Title: CFAP43 (Cilia- and flagella-associated protein 43), Sus scrofa

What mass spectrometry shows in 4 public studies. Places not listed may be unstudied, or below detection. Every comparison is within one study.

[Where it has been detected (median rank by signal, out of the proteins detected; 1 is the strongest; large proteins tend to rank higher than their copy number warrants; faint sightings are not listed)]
  sperm	rank 720 of 1500 (2 studies, 380 to 1100)
  sperm	rank 950 of 1700 (1 study)
  stomach fundus	rank 1400 of 2400 (1 study)